Title: APBB1 (Amyloid beta precursor protein binding family B member 1) in Canis lupus

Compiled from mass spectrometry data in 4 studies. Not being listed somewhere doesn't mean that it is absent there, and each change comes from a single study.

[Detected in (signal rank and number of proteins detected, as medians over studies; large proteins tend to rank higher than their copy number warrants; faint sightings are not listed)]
mammary tumor  #92 of 2000 (1 study)
endothelial colony-forming cells  #4400 of 7200 (1 study)

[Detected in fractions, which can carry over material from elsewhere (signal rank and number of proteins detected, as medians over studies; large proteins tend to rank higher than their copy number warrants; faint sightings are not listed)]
cerebrospinal fluid, extracellular vesicles  #60 of 1300 (1 study)
cerebrospinal fluid, SEC fraction 5  #72 of 1200 (1 study)
cerebrospinal fluid, SEC fraction 4  #150 of 1100 (1 study)
proximal colon, mucus  #390 of 3200 (1 study)
distal colon, mucus  #460 of 3600 (1 study)
cecum, mucus  #490 of 2700 (1 study)
ileum, mucus  #590 of 3100 (1 study)
duodenum, mucus  #640 of 3300 (1 study)
jejunum, mucus  #880 of 3500 (1 study)

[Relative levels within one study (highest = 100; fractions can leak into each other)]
fractions of cerebrospinal fluid: whole 100, depleted of abundant proteins 45, extracellular vesicles 16, SEC fraction 5 15, down to SEC fraction 4 5

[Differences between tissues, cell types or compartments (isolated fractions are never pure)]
SEC fraction 3 (EV-enriched) vs intact CSF — pooled cerebrospinal fluid from dogs — 5.7x lower (n=3)
SEC fraction 3 vs SEC fraction 4 — pooled cerebrospinal fluid from dogs — 2.5x higher (n=3)